== ROLler: helically twisted, animals roll when moving (rol-1) in Caenorhabditis elegans ==

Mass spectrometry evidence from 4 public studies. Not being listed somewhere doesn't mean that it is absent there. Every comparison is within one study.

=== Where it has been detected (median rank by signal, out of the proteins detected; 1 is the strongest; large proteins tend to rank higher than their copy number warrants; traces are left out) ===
- young adult; no. 1900 of 5400 (1 study)
- whole body; no. 2500 of 5100 (3 studies, 1100 to 2500)

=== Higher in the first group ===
- tif-1A RNAi vs control RNAi at adult day 12, in whole adult Caenorhabditis elegans worms fed E. coli HT115: 1.6-fold (n=5)

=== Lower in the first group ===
- adult day 12 vs adult day 2, both control RNAi, in whole adult Caenorhabditis elegans worms fed E. coli HT115: 2.3-fold (n=5)
- cisplatin (300 ug/ml, 6 h) vs untreated, in 1-day-old adult Caenorhabditis elegans wild-type worms: 4.1-fold (n=4)
- cisplatin (300 ug/ml, 6 h) vs untreated, in sek-1 mutants, in 1-day-old adult Caenorhabditis elegans sek-1 mutant worms: 2.8-fold (n=4)